== Mus musculus Protein capicua homolog (Cic) [Q924A2] ==

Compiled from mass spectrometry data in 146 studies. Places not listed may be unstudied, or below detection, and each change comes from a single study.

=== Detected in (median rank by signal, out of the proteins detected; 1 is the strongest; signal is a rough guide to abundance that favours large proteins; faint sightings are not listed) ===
- fetal liver HSPCs; #710 of 3800 (1 study)
- mast cells; #1900 of 6600 (1 study)
- induced regulatory T cells; #1500 of 3800 (1 study)
- Th17 cells; #2200 of 6000 (1 study)
- mIMCD3 cells; #2100 of 5400 (1 study)
- glomeruli; #3000 of 9700 (1 study)
- cortical neurons; #2700 of 7700 (2 studies, 1800 to 3700)
- primary neurons; #3000 of 9200 (1 study)
- intestinal crypts; #2100 of 4100 (1 study)
- NIH-3T3 cells; #2600 of 6200 (2 studies, 1500 to 3700)
- forebrain excitatory neurons; #2300 of 4700 (1 study)
- E0771 cells; #2700 of 6000 (1 study)
- B cells; #2900 of 6800 (2 studies, 1900 to 4000)
- retina; #3100 of 7500 (2 studies, 2600 to 3600)
- microglia; #3000 of 6700 (4 studies, 2000 to 3700)
- cerebellum; #3000 of 6500 (4 studies, 2300 to 3900)
- kidney glomerulus; #3600 of 8800 (1 study)
- embryonic fibroblasts; #3400 of 7700 (5 studies, 2800 to 5300)
- hepatoma cells; #3600 of 8600 (1 study)
- naive CD4+ T cells; #2500 of 4200 (2 studies)
- hippocampus; #3400 of 7000 (8 studies, middle half 2500 to 3800)
- podocytes; #3500 of 7400 (1 study)
- cortex; #3300 of 6700 (1 study)
- lymph node T cells; #3400 of 7000 (1 study)
- astrocytes; #3300 of 6200 (1 study)
- MutuDC cells; #3300 of 6400 (1 study)
- lung fibroblasts; #3600 of 7100 (1 study)
- Th2 cells; #3600 of 7200 (2 studies, 3100 to 4100)
- J774A.1 cells; #3300 of 5900 (1 study)
- glomerulus; #3500 of 6300 (3 studies, 3300 to 4100)
- pancreatic cancer cells; #3700 of 7100 (1 study)
- BMA3.1A7 cells; #3300 of 5500 (1 study)
- skin fibroblasts; #3200 of 5400 (1 study)
- forearm bone; #3500 of 6400 (1 study)
- pelvis; #3400 of 6100 (1 study)
- natural killer cells; #3100 of 4600 (1 study)
- activated splenocytes; #3200 of 5000 (1 study)
- fibroblasts; #4100 of 7900 (1 study)
- cerebral cortex; #3800 of 6800 (7 studies, 2600 to 4900)
- femur; #3600 of 6200 (1 study)
- CD8+ T cells; #3800 of 6800 (6 studies, 2800 to 4400)
- colon; #4000 of 7500 (1 study)
- RAW264.7 cells; #3700 of 6200 (1 study)
- spleen B cells; #3700 of 5900 (2 studies, 3600 to 3700)
- pancreas; #4300 of 7900 (1 study)
- activated B cells; #4300 of 7800 (2 studies, 4000 to 4600)
- MIN6 cells; #4400 of 8300 (1 study)
- T cells; #4200 of 7400 (1 study)
- bone marrow; #4300 of 7600 (2 studies, 4200 to 4300)
- CD4+ T cells; #4200 of 7500 (2 studies, 3700 to 4800)
- embryonic stem cells; #4200 of 7200 (5 studies, 3300 to 4500)
- immortalized bone marrow-derived macrophages; #3900 of 6300 (1 study)
- lung; #4300 of 7400 (6 studies, 3300 to 5300)
- testis; #4700 of 8900 (2 studies, 4500 to 5000)
- diaphragm; #3900 of 6100 (1 study)
- bone marrow inflammatory monocytes; #4100 of 6700 (1 study)
- liver sinusoidal endothelial cells; #4100 of 6500 (1 study)
- heart; #4000 of 6000 (2 studies, 3000 to 4900)
- spleen; #4100 of 6600 (3 studies, 2600 to 5000)
- CGR8 cells; #4000 of 6000 (1 study)
- bone marrow-derived macrophages; #4100 of 6300 (5 studies, 2800 to 4900)
- brain; #4600 of 7700 (8 studies, middle half 3700 to 5200)
- colon epithelium (Mus musculus with Citrobacter rodentium); #4200 of 6300 (1 study)
- Hepa 1-6 cells; #4600 of 7800 (1 study)
- gonadal adipose tissue; #4200 of 6400 (1 study)
- cardiac outflow tract; #4200 of 6200 (1 study)
- ovary; #4400 of 6900 (2 studies, 3900 to 4900)
- blood progenitor cells; #4900 of 8300 (1 study)
- IMG microglial cells; #4900 of 8100 (1 study)
- muscle stem cells; #4500 of 6900 (1 study)
- large intestine; #4700 of 7300 (1 study)
- cytotoxic T cells; #4600 of 6800 (2 studies, 4500 to 4600)
- thymus; #5000 of 8000 (1 study)
- B16-F10 cells; #4800 of 7400 (1 study)
- subcutaneous white adipose tissue; #4800 of 7100 (2 studies, 4100 to 5400)
- hippocampal neurons; #5100 of 8000 (1 study)
- thalamus; #5400 of 8800 (1 study)
- colon epithelial cells; #4700 of 6800 (1 study)
- thoracic aorta; #5200 of 7900 (1 study)
- neuroblastoma tumor; #5400 of 8200 (2 studies, 3900 to 6900)
- posterior presomitic mesoderm; #5300 of 7800 (1 study)
- somites; #5300 of 7800 (1 study)
- kidney; #5600 of 8200 (3 studies, 4500 to 5700)

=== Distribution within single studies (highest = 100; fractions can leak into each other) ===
- microglia 100, cultured microglia 10, BV-2 cells 4

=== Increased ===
- 24 h starvation vs untreated [cultured Kras-driven mouse cancer cells (PMXS vector control line)]: 1.3× (n=3)
- 4 weeks vs 1 week of age [kidney of C57BL/6J mice]: 3.9× (n=10)

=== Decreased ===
- LPS + IL-4 stimulation vs naive [primary B cells from mouse lymph nodes, activated in culture]: 1.6× (n=3)
- LPS and IL-4 (24 h) vs naive [CD19+ B cells sorted from lymph nodes of adult C57BL/6 mice]: 3× (n=3)
- TLR9 ligand added vs none, in wild-type B cells stimulated with anti-IgM and anti-CD40 [splenic CD23+ B cells from mice, purified and stimulated in vitro]: 1.3× (n=4)
- TLR9 ligand added vs none, in Rock1 knockout B cells stimulated with anti-IgM and anti-CD40 [splenic CD23+ B cells from mice, purified and stimulated in vitro]: 1.3× (n=4)
- CD3/CD28 activation for 24 h vs non-stimulated, empty vector [primary CD4+ T cells from mice transduced with an empty vector]: 1.7× (n=4)
- CD3/CD28 activation for 48 h vs non-stimulated, empty vector [primary CD4+ T cells from mice transduced with an empty vector]: 2× (n=4)
- CD3/CD28 stimulation for 48 h vs not stimulated, Foxk1 knockout [CD8+ T cells from wild-type mice]: 1.8× (n=4)
- 7-nitroindazole vs untreated, in Cntnap2 knockout [cerebral cortex of 6-week-old male mice]: quantified only in Cntnap2 KO (n=4)
- NMDA-induced chemical LTD vs untreated [primary cortical neurons cultured from E16.5 C57BL/6 mouse embryos]: 1.4× (n=4)
- day 3 vs day 0 of reprogramming, CYLD-deficient [mouse embryonic fibroblasts and early iPSC colonies during reprogramming with Yamanaka factors]: 1.6× (n=3)
- cycloheximide (12 h) vs untreated (12 h) [cultured early preimplantation embryos of mice]: quantified only in Control 12 h (n=2)
- anoxia vs normoxia, both in stiff collagen matrix [NIH 3T3 mouse fibroblasts embedded in 3D collagen type I matrices]: 4.7× (n=3)
- stiff vs soft collagen matrix, both in anoxia [NIH 3T3 mouse fibroblasts embedded in 3D collagen type I matrices]: 4.5× (n=3)
- 24 h 2D culture of primary hepatocytes vs whole liver [primary hepatocytes isolated from liver of adult male C57BL/6NTac mice and 2D-cultured vs liver of adult male C57BL/6NTac mice]: 3.8× (n=8)
- imiquimod with vehicle gel vs vehicle gel only [back skin of adult mice]: 1.8× (n=6)

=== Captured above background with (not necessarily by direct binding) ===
- flow-sorted mitotic chromosomes vs mitotic lysate pellet [mitotic lysate pellet of metaphase-arrested mouse E14Tg2a embryonic stem cells]: 4.2× (n=3)
- BirA*-LSD1 pull-down vs BirA*-NLS, retinoic acid for 66 h [streptavidin pull-downs from mouse embryonic stem cells stably expressing BirA* fusion proteins]: 2.5× (n=4)
- biotin-labelled p300 proximity pull-down vs no-biotin control [streptavidin pull-downs from mouse embryonic stem cells expressing a p300 proximity-labelling fusion]: quantified only in Plus biotin (n=6)
- biotin-labelled p300 proximity pull-down vs no-biotin control [streptavidin pull-downs from mouse gastruloids expressing a p300 proximity-labelling fusion]: quantified only in Plus biotin (n=3)

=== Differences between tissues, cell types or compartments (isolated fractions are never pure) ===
- kidney vs brain [Mus musculus]: 1.4× lower (n=2)
- liver vs brain [Mus musculus]: 1.3× lower (n=2)

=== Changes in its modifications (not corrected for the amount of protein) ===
- S1080 phosphorylation (Q924A2): insulin (100 nM, 10 min) vs no insulin, in control cells [mouse 3T3-L1 adipocytes differentiated in culture]: 6.9× higher (n=6)
- S1080 phosphorylation (Q924A2): insulin (100 nM, 10 min) vs no insulin, in dexamethasone-treated cells [mouse 3T3-L1 adipocytes differentiated in culture]: 6.3× higher (n=4)
- S1080 phosphorylation (Q924A2): insulin (100 nM, 10 min) vs no insulin, in TNF-treated cells [mouse 3T3-L1 adipocytes differentiated in culture]: 7× higher (n=4)
- S1080 phosphorylation (Q924A2): insulin (100 nM, 10 min) vs no insulin, in MPQ-treated cells [mouse 3T3-L1 adipocytes differentiated in culture]: 8.6× higher (n=4)
- S1080 phosphorylation (Q924A2): insulin (100 nM, 10 min) vs no insulin, in antimycin A-treated cells [mouse 3T3-L1 adipocytes differentiated in culture]: 4.3× higher (n=4)
- S1080 phosphorylation (Q924A2): EPO vs untreated, wild-type JAK2 [mouse Ba/F3 pro-B cells expressing JAK2]: 2× higher (n=4)
- S1080 phosphorylation (Q924A2): ruxolitinib and EPO vs EPO alone, wild-type JAK2 [mouse Ba/F3 pro-B cells expressing JAK2]: 4.4× lower (n=4)
- S1080 phosphorylation (Q924A2): MEK inhibitor vs DMSO [mouse Ba/F3 pro-B cells expressing JAK2 V617F]: 2.8× lower (n=4)
- S1080 phosphorylation (Q924A2): Ybx1 shRNA knockdown vs non-targeting shRNA [mouse Ba/F3 pro-B cells expressing JAK2 V617F]: 1.6× lower (n=4)
- S1080 phosphorylation (Q924A2): quizartinib (24 h) vs untreated [mouse Ba/F3 cells expressing FLT3-ITD with the insertion in the juxtamembrane domain]: 1.6× lower (n=4)
- S1080 phosphorylation (Q924A2): HBSS starvation (1 h) vs fed DMEM, in ULK1-re-expressing cells [ULK1/ULK2 double knockout mouse embryonic fibroblasts]: 4.1× lower (n=5)
- S1080 phosphorylation (Q924A2): day 3 vs day 1 after plating, Erk1 R84H [mouse NIH3T3 cell clones stably expressing human Erk1]: 3.5× lower (n=3)
- S1080 phosphorylation (Q924A2): Fgfr2 lacking exon 18 vs full-length Fgfr2 [mouse NMuMG mammary epithelial cells stably expressing the indicated construct]: quantified only in Fgfr2-dE18 (n=4)
- S1082 phosphorylation (Q924A2): pilocarpine-induced status epilepticus vs mock treatment, both 24 h after, diazepam given to both [hippocampus of adult male C57BL/6N mice]: 1.3× higher (n=4)
- S1090 phosphorylation (Q924A2): pilocarpine-induced status epilepticus vs mock treatment, both 4 h after, diazepam given to both [hippocampus of adult male C57BL/6N mice]: 2.2× higher (n=4)
- S1090 phosphorylation (Q924A2): pilocarpine-induced status epilepticus vs mock treatment, both 24 h after, diazepam given to both [hippocampus of adult male C57BL/6N mice]: 2.5× higher (n=4)
- S1091 phosphorylation (Q924A2): pilocarpine-induced status epilepticus vs mock treatment, both 24 h after, diazepam given to both [hippocampus of adult male C57BL/6N mice]: 1.7× higher (n=4)
- S1098 phosphorylation (Q924A2): pilocarpine-induced status epilepticus vs mock treatment, both 4 h after, diazepam given to both [hippocampus of adult male C57BL/6N mice]: 1.3× higher (n=4)
- S1206 phosphorylation (Q924A2): 32 °C vs 37 °C, both in 350 mOsm/l medium [quiescent primary lung fibroblasts from mice, grown to confluence in culture]: 1.5× lower (n=2)
- S1208 phosphorylation (Q924A2): 450 mOsm/l medium vs 350 mOsm/l control, both at 37 °C [quiescent primary lung fibroblasts from mice, grown to confluence in culture]: 1.5× higher (n=2)
- S1224 phosphorylation (Q924A2): insulin (100 nM, 10 min) vs no insulin, in control cells [mouse 3T3-L1 adipocytes differentiated in culture]: quantified only in control insulin (n=6)
- S1338 phosphorylation (Q924A2): insulin (100 nM, 10 min) vs no insulin, in control cells [mouse 3T3-L1 adipocytes differentiated in culture]: 3.5× higher (n=6)
- S1338 phosphorylation (Q924A2): insulin (100 nM, 10 min) vs no insulin, in MPQ-treated cells [mouse 3T3-L1 adipocytes differentiated in culture]: 5.3× higher (n=4)
- S1338 phosphorylation (Q924A2): 32 °C vs 37 °C, both in 350 mOsm/l medium [quiescent primary lung fibroblasts from mice, grown to confluence in culture]: 1.4× higher (n=2)
- S1343 phosphorylation (Q924A2): insulin (100 nM, 10 min) vs no insulin, in control cells [mouse 3T3-L1 adipocytes differentiated in culture]: 4.2× higher (n=6)
- S1343 phosphorylation (Q924A2): EPO vs untreated, wild-type JAK2 [mouse Ba/F3 pro-B cells expressing JAK2]: 3.8× lower (n=4)
- S1343 phosphorylation (Q924A2): MEK inhibitor vs DMSO [mouse Ba/F3 pro-B cells expressing JAK2 V617F]: 1.8× higher (n=4)
- S1343 phosphorylation (Q924A2): HBSS starvation (1 h) vs fed DMEM, in ULK1-re-expressing cells [ULK1/ULK2 double knockout mouse embryonic fibroblasts]: 2.8× higher (n=5)
- S1343 phosphorylation (Q924A2): high KCl (56 mM, 5 min) vs low KCl (5.6 mM, 5 min) [cultured hippocampal neurons from mouse embryos (DIV21)]: 1.6× higher (n=4)
- S1343 phosphorylation (Q924A2): 32 °C vs 37 °C, both in 350 mOsm/l medium [quiescent primary lung fibroblasts from mice, grown to confluence in culture]: 1.6× higher (n=2)
- S1343 phosphorylation (Q924A2): day 3 vs day 1 after plating, Erk1 R84H [mouse NIH3T3 cell clones stably expressing human Erk1]: 2.7× higher (n=3)
- S1403 phosphorylation (Q924A2): insulin (100 nM, 10 min) vs no insulin, in control cells [mouse 3T3-L1 adipocytes differentiated in culture]: 1.6× higher (n=6)
- S1403 phosphorylation (Q924A2): insulin (100 nM, 10 min) vs no insulin, in MPQ-treated cells [mouse 3T3-L1 adipocytes differentiated in culture]: 1.6× higher (n=4)
- S1511 phosphorylation (Q924A2): insulin (100 nM, 10 min) vs no insulin, in MPQ-treated cells [mouse 3T3-L1 adipocytes differentiated in culture]: 3.7× higher (n=4)
- S1511 phosphorylation (Q924A2): HBSS starvation (1 h) vs fed DMEM, in ULK1-re-expressing cells [ULK1/ULK2 double knockout mouse embryonic fibroblasts]: 3× lower (n=5)
- S1514 phosphorylation (Q924A2): insulin (100 nM, 10 min) vs no insulin, in control cells [mouse 3T3-L1 adipocytes differentiated in culture]: 4× higher (n=6)
- S1644 phosphorylation (Q924A2): insulin (100 nM, 10 min) vs no insulin, in control cells [mouse 3T3-L1 adipocytes differentiated in culture]: 4.2× higher (n=6)
- S1644 phosphorylation (Q924A2): insulin (100 nM, 10 min) vs no insulin, in dexamethasone-treated cells [mouse 3T3-L1 adipocytes differentiated in culture]: 3× higher (n=4)
- S1644 phosphorylation (Q924A2): chronic insulin vs untreated, both insulin-stimulated [mouse 3T3-L1 adipocytes differentiated in culture]: 3× lower (n=4)
- S1644 phosphorylation (Q924A2): ruxolitinib and EPO vs EPO alone, wild-type JAK2 [mouse Ba/F3 pro-B cells expressing JAK2]: 3.4× lower (n=4)
- S1807 phosphorylation (Q924A2): JAK2 V617F vs wild-type JAK2, both untreated [mouse Ba/F3 pro-B cells expressing JAK2]: 2.2× lower (n=4)
- S1807 phosphorylation (Q924A2): EPO vs untreated, wild-type JAK2 [mouse Ba/F3 pro-B cells expressing JAK2]: 1.7× lower (n=4)
- S1807 phosphorylation (Q924A2): ruxolitinib and EPO vs EPO alone, wild-type JAK2 [mouse Ba/F3 pro-B cells expressing JAK2]: 2.9× higher (n=4)
- S1809 phosphorylation (Q924A2): JAK2 V617F vs wild-type JAK2, both untreated [mouse Ba/F3 pro-B cells expressing JAK2]: 1.6× lower (n=4)
- S1809 phosphorylation (Q924A2): quizartinib (24 h) vs untreated [mouse Ba/F3 cells expressing FLT3-ITD with the insertion in the juxtamembrane domain]: 1.9× higher (n=4)
- S2093 phosphorylation (Q924A2): pilocarpine-induced status epilepticus vs mock treatment, both 4 h after, diazepam given to both [hippocampus of adult male C57BL/6N mice]: 1.3× lower (n=4)
- S2148 phosphorylation (Q924A2): chronic insulin vs untreated, both insulin-stimulated [mouse 3T3-L1 adipocytes differentiated in culture]: 1.7× higher (n=4)
- S2195 phosphorylation (Q924A2): JAK2 V617F vs wild-type JAK2, both untreated [mouse Ba/F3 pro-B cells expressing JAK2]: 2.1× higher (n=4)
- S2247 phosphorylation (Q924A2): chronic insulin vs untreated, both insulin-stimulated [mouse 3T3-L1 adipocytes differentiated in culture]: 1.7× higher (n=4)
- S225 phosphorylation (Q924A2): insulin (100 nM, 10 min) vs no insulin, in control cells [mouse 3T3-L1 adipocytes differentiated in culture]: 2× higher (n=6)
- S225 phosphorylation (Q924A2): insulin (100 nM, 10 min) vs no insulin, in dexamethasone-treated cells [mouse 3T3-L1 adipocytes differentiated in culture]: 1.9× higher (n=4)
- S225 phosphorylation (Q924A2): insulin (100 nM, 10 min) vs no insulin, in MPQ-treated cells [mouse 3T3-L1 adipocytes differentiated in culture]: 3.5× higher (n=4)
- S225 phosphorylation (Q924A2): ruxolitinib and EPO vs EPO alone, wild-type JAK2 [mouse Ba/F3 pro-B cells expressing JAK2]: 2× lower (n=4)
- S2275 phosphorylation (Q924A2): BCNU and auranofin (2 h) vs untreated, both without insulin [3T3-L1 adipocytes differentiated in culture from fibroblasts]: 3.2× higher (n=4)
- S2275 phosphorylation (Q924A2): insulin stimulation vs no insulin, both untreated [3T3-L1 adipocytes differentiated in culture from fibroblasts]: 6.5× higher (n=4)
- S2275 phosphorylation (Q924A2): MEK inhibitor vs DMSO [mouse Ba/F3 pro-B cells expressing JAK2 V617F]: quantified only in DMSO (n=4)
- S2275 phosphorylation (Q924A2): 4OHT induction of cRAF-ErT2 (2 h) vs non-induced, both with DMSO [Erk1-knockout, Erk2-null mouse embryonic stem cells expressing analogue-sensitive Erk2 Q103A and inducible cRAF-ErT2]: 1.5× higher (n=3)
- S2275 phosphorylation (UID89266): 0.1 Gy X-rays vs unirradiated, 0.5 h after irradiation [mouse IB10 embryonic stem cells]: 1.8× lower (n=6)
- S2275 phosphorylation (UID89266): 1 Gy X-rays vs unirradiated, 0.5 h after irradiation [mouse IB10 embryonic stem cells]: 1.5× lower (n=6)
- S2275 phosphorylation (Q924A2): long-acting glucagon analogue vs vehicle, chow diet [liver of mice]: 1.6× lower (n=4)
- S2275 phosphorylation (Q924A2): Fgfr2 lacking exon 18 overexpression vs GFP [mouse NMuMG mammary epithelial cells stably expressing the indicated construct]: 1.8× higher (n=4)
- S2275 and/or S2284 phosphorylation (Q924A2): ruxolitinib and EPO vs EPO alone, wild-type JAK2 [mouse Ba/F3 pro-B cells expressing JAK2]: 2.5× lower (n=4)
- S2284 phosphorylation (Q924A2): insulin (100 nM, 10 min) vs no insulin, in control cells [mouse 3T3-L1 adipocytes differentiated in culture]: 4.2× lower (n=6)
- S2284 phosphorylation (Q924A2): insulin (100 nM, 10 min) vs no insulin, in TNF-treated cells [mouse 3T3-L1 adipocytes differentiated in culture]: 2.3× lower (n=4)
- S2284 phosphorylation (Q924A2): insulin (100 nM, 10 min) vs no insulin, in antimycin A-treated cells [mouse 3T3-L1 adipocytes differentiated in culture]: 1.8× lower (n=4)
- S2284 phosphorylation (Q924A2): chronic insulin vs untreated, both insulin-stimulated [mouse 3T3-L1 adipocytes differentiated in culture]: 4.6× higher (n=4)
- S2284 phosphorylation (Q924A2): TNF vs untreated, both insulin-stimulated [mouse 3T3-L1 adipocytes differentiated in culture]: 2.9× higher (n=4)
- S2284 phosphorylation (Q924A2): HBSS starvation (1 h) vs fed DMEM, in ULK1-re-expressing cells [ULK1/ULK2 double knockout mouse embryonic fibroblasts]: 1.6× lower (n=5)
- S2284 phosphorylation (Q924A2): 32 °C vs 37 °C, both in 350 mOsm/l medium [quiescent primary lung fibroblasts from mice, grown to confluence in culture]: 1.7× higher (n=2)
- S2291 phosphorylation (Q924A2): norepinephrine (30 min) vs untreated [isolated pancreatic islets of mice]: 1.4× lower (n=3)
- S2299 phosphorylation (Q924A2): BCNU and auranofin (2 h) vs untreated, both without insulin [3T3-L1 adipocytes differentiated in culture from fibroblasts]: 2.2× higher (n=4)
- S2299 phosphorylation (Q924A2): insulin stimulation vs no insulin, both untreated [3T3-L1 adipocytes differentiated in culture from fibroblasts]: 2.8× higher (n=4)
- S2299 phosphorylation (Q924A2): insulin (100 nM, 10 min) vs no insulin, in control cells [mouse 3T3-L1 adipocytes differentiated in culture]: 5.5× higher (n=6)
- S2299 phosphorylation (Q924A2): insulin (100 nM, 10 min) vs no insulin, in TNF-treated cells [mouse 3T3-L1 adipocytes differentiated in culture]: 6.1× higher (n=4)
- S2299 phosphorylation (Q924A2): insulin (100 nM, 10 min) vs no insulin, in MPQ-treated cells [mouse 3T3-L1 adipocytes differentiated in culture]: 6.6× higher (n=4)
- S2299 phosphorylation (Q924A2): quizartinib (24 h) vs untreated [mouse Ba/F3 cells expressing FLT3-ITD with the insertion in the juxtamembrane domain]: 2.3× lower (n=4)
- S2299 phosphorylation (Q924A2): 32 °C vs 37 °C, both in 350 mOsm/l medium [quiescent primary lung fibroblasts from mice, grown to confluence in culture]: 1.5× higher (n=2)
- S2299 phosphorylation (Q924A2): BVD-523 vs no inhibitor, Erk1 R84S, day 3 [mouse NIH3T3 cell clones stably expressing human Erk1]: 3.6× lower (n=3)
- S2304 phosphorylation (Q924A2): insulin (100 nM, 10 min) vs no insulin, in dexamethasone-treated cells [mouse 3T3-L1 adipocytes differentiated in culture]: 3.6× higher (n=4)
- S2304 phosphorylation (Q924A2): insulin (100 nM, 10 min) vs no insulin, in MPQ-treated cells [mouse 3T3-L1 adipocytes differentiated in culture]: 4.5× higher (n=4)
- S2304 phosphorylation (Q924A2): Ybx1 shRNA knockdown vs non-targeting shRNA [mouse Ba/F3 pro-B cells expressing JAK2 V617F]: quantified only in Ybx1 knockdown (n=4)
- S2304 phosphorylation (Q924A2): quizartinib (24 h) vs untreated [mouse Ba/F3 cells expressing FLT3-ITD with the insertion in the juxtamembrane domain]: 3× lower (n=4)
- S2311 phosphorylation (Q924A2): insulin (100 nM, 10 min) vs no insulin, in control cells [mouse 3T3-L1 adipocytes differentiated in culture]: 2.9× higher (n=6)
- S2311 phosphorylation (Q924A2): insulin (100 nM, 10 min) vs no insulin, in dexamethasone-treated cells [mouse 3T3-L1 adipocytes differentiated in culture]: 2.5× higher (n=4)
- S2311 phosphorylation (Q924A2): insulin (100 nM, 10 min) vs no insulin, in MPQ-treated cells [mouse 3T3-L1 adipocytes differentiated in culture]: 3.8× higher (n=4)
- S2311 phosphorylation (Q924A2): HBSS starvation (1 h) vs fed DMEM, in ULK1-re-expressing cells [ULK1/ULK2 double knockout mouse embryonic fibroblasts]: 2.6× higher (n=5)
- S2311 phosphorylation (Q924A2): 32 °C vs 37 °C, both in 350 mOsm/l medium [quiescent primary lung fibroblasts from mice, grown to confluence in culture]: 1.5× higher (n=2)
- S421 phosphorylation (Q924A2): BCNU and auranofin (2 h) vs untreated, both without insulin [3T3-L1 adipocytes differentiated in culture from fibroblasts]: 4.4× higher (n=4)
- S426 phosphorylation (Q924A2): insulin (100 nM, 10 min) vs no insulin, in MPQ-treated cells [mouse 3T3-L1 adipocytes differentiated in culture]: 1.7× higher (n=4)
- S454 and/or S457 phosphorylation (Q924A2): insulin (100 nM, 10 min) vs no insulin, in control cells [mouse 3T3-L1 adipocytes differentiated in culture]: quantified only in control insulin (n=6)
- S454 and/or S457 phosphorylation (Q924A2): insulin (100 nM, 10 min) vs no insulin, in MPQ-treated cells [mouse 3T3-L1 adipocytes differentiated in culture]: quantified only in MPQ insulin (n=4)
- S454 and/or S457 phosphorylation (Q924A2): JAK2 V617F vs wild-type JAK2, both untreated [mouse Ba/F3 pro-B cells expressing JAK2]: quantified only in V617F untreated (n=4)
- S553 phosphorylation (Q924A2): high KCl (56 mM, 5 min) vs low KCl (5.6 mM, 5 min) [cultured hippocampal neurons from mouse embryos (DIV21)]: 1.4× higher (n=4)
- S643 phosphorylation (Q924A2): insulin (100 nM, 10 min) vs no insulin, in control cells [mouse 3T3-L1 adipocytes differentiated in culture]: 2.2× higher (n=6)
- S643 phosphorylation (Q924A2): insulin (100 nM, 10 min) vs no insulin, in MPQ-treated cells [mouse 3T3-L1 adipocytes differentiated in culture]: 2.2× higher (n=4)
- S643 phosphorylation (Q924A2): dexamethasone vs untreated, both unstimulated [mouse 3T3-L1 adipocytes differentiated in culture]: 2.4× higher (n=4)
- S648 phosphorylation (Q924A2): insulin (100 nM, 10 min) vs no insulin, in control cells [mouse 3T3-L1 adipocytes differentiated in culture]: quantified only in control insulin (n=6)
- S662 phosphorylation (Q924A2): HBSS starvation (1 h) vs fed DMEM, in ULK1-re-expressing cells [ULK1/ULK2 double knockout mouse embryonic fibroblasts]: 2.2× lower (n=5)
- S749 phosphorylation (Q924A2): EPO vs untreated, wild-type JAK2 [mouse Ba/F3 pro-B cells expressing JAK2]: 2.2× higher (n=4)
- S749 phosphorylation (Q924A2): ruxolitinib and EPO vs EPO alone, wild-type JAK2 [mouse Ba/F3 pro-B cells expressing JAK2]: 2.3× lower (n=4)
- S766 phosphorylation (Q924A2): JAK2 V617F vs wild-type JAK2, both untreated [mouse Ba/F3 pro-B cells expressing JAK2]: 1.8× lower (n=4)
- S766 phosphorylation (Q924A2): HBSS starvation (1 h) vs fed DMEM, in ULK1-re-expressing cells [ULK1/ULK2 double knockout mouse embryonic fibroblasts]: 1.7× higher (n=5)
- S774 phosphorylation (Q924A2): insulin (100 nM, 10 min) vs no insulin, in control cells [mouse 3T3-L1 adipocytes differentiated in culture]: 2.4× lower (n=6)
- S774 phosphorylation (Q924A2): insulin (100 nM, 10 min) vs no insulin, in dexamethasone-treated cells [mouse 3T3-L1 adipocytes differentiated in culture]: 1.9× lower (n=4)
- S774 phosphorylation (Q924A2): insulin (100 nM, 10 min) vs no insulin, in MPQ-treated cells [mouse 3T3-L1 adipocytes differentiated in culture]: 2.8× lower (n=4)
- S774 phosphorylation (Q924A2): insulin (100 nM, 10 min) vs no insulin, in antimycin A-treated cells [mouse 3T3-L1 adipocytes differentiated in culture]: 1.8× lower (n=4); this study has 2 more such comparisons
- S774 and/or S778 phosphorylation (Q924A2): insulin stimulation vs no insulin, both untreated [3T3-L1 adipocytes differentiated in culture from fibroblasts]: 23× lower (n=4)
- S807 phosphorylation (Q924A2): HBSS starvation (1 h) vs fed DMEM, in ULK1-re-expressing cells [ULK1/ULK2 double knockout mouse embryonic fibroblasts]: 2.3× higher (n=5)
- S807 phosphorylation (Q924A2): 32 °C vs 37 °C, both in 350 mOsm/l medium [quiescent primary lung fibroblasts from mice, grown to confluence in culture]: 1.7× higher (n=2)
- T1342 phosphorylation (Q924A2): pilocarpine-induced status epilepticus vs mock treatment, both 4 h after, diazepam given to both [hippocampus of adult male C57BL/6N mice]: 1.6× lower (n=4)
- T2105 phosphorylation (Q924A2): HBSS starvation (1 h) vs fed DMEM, in ULK1-re-expressing cells [ULK1/ULK2 double knockout mouse embryonic fibroblasts]: 1.8× higher (n=5)
- T2192 phosphorylation (Q924A2): JAK2 V617F vs wild-type JAK2, both untreated [mouse Ba/F3 pro-B cells expressing JAK2]: quantified only in V617F untreated (n=4)
- T2277 phosphorylation (Q924A2): insulin (100 nM, 10 min) vs no insulin, in control cells [mouse 3T3-L1 adipocytes differentiated in culture]: 6.9× higher (n=6)
- T2277 phosphorylation (Q924A2): insulin (100 nM, 10 min) vs no insulin, in dexamethasone-treated cells [mouse 3T3-L1 adipocytes differentiated in culture]: 4.9× higher (n=4)
- T2277 phosphorylation (Q924A2): insulin (100 nM, 10 min) vs no insulin, in TNF-treated cells [mouse 3T3-L1 adipocytes differentiated in culture]: 5.6× higher (n=4)
- T2283 phosphorylation (UID131700): 0.1 Gy X-rays vs unirradiated, 0.5 h after irradiation [mouse IB10 embryonic stem cells]: 1.9× lower (n=6)
- T2300 phosphorylation (Q924A2): insulin (100 nM, 10 min) vs no insulin, in dexamethasone-treated cells [mouse 3T3-L1 adipocytes differentiated in culture]: 4.8× higher (n=4)
- T2300 phosphorylation (Q924A2): insulin (100 nM, 10 min) vs no insulin, in MPQ-treated cells [mouse 3T3-L1 adipocytes differentiated in culture]: 5.2× higher (n=4)
- T2300 phosphorylation (Q924A2): Ybx1 shRNA knockdown vs non-targeting shRNA [mouse Ba/F3 pro-B cells expressing JAK2 V617F]: 3.2× higher (n=4)
- T2310 phosphorylation (Q924A2): 32 °C vs 37 °C, both in 350 mOsm/l medium [quiescent primary lung fibroblasts from mice, grown to confluence in culture]: 1.3× higher (n=2)
- T408 and/or S421 phosphorylation (Q924A2): insulin (100 nM, 10 min) vs no insulin, in control cells [mouse 3T3-L1 adipocytes differentiated in culture]: 2.8× higher (n=6)
- T408 and/or S421 phosphorylation (Q924A2): chronic insulin vs untreated, both insulin-stimulated [mouse 3T3-L1 adipocytes differentiated in culture]: 3.7× lower (n=4)
- T408 and/or S421 phosphorylation (Q924A2): dexamethasone vs untreated, both unstimulated [mouse 3T3-L1 adipocytes differentiated in culture]: 2.8× higher (n=4)
- T470 phosphorylation (Q924A2): HBSS starvation (1 h) vs fed DMEM, in ULK1-re-expressing cells [ULK1/ULK2 double knockout mouse embryonic fibroblasts]: 1.8× higher (n=5)
- T753 phosphorylation (Q924A2): ruxolitinib and EPO vs EPO alone, wild-type JAK2 [mouse Ba/F3 pro-B cells expressing JAK2]: 2.1× lower (n=4)
- T753 phosphorylation (Q924A2): HBSS starvation (1 h) vs fed DMEM, in ULK1-re-expressing cells [ULK1/ULK2 double knockout mouse embryonic fibroblasts]: 2× higher (n=5)
- T758 phosphorylation (Q924A2): EPO vs untreated, wild-type JAK2 [mouse Ba/F3 pro-B cells expressing JAK2]: quantified only in WT EPO (n=4)